Steroid dehydrogenase, putative (PF3D7_0422000), Plasmodium falciparum [C0H4B9]

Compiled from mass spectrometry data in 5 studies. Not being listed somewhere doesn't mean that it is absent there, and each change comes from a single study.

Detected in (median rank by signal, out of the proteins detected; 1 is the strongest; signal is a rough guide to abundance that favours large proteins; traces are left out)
- gametocytes; #110 of 4300 (1 study)
- stage V gametocytes; #560 of 2300 (1 study)
- cultured cells; #830 of 3800 (2 studies, 340 to 1300)
- asexual blood stage (Plasmodium falciparum with Homo sapiens); #3200 of 5900 (1 study)

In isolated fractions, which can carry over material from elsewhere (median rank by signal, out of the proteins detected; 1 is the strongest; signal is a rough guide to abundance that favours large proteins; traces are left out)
- gametocytes, 35-45% sucrose fraction; #480 of 1700 (1 study)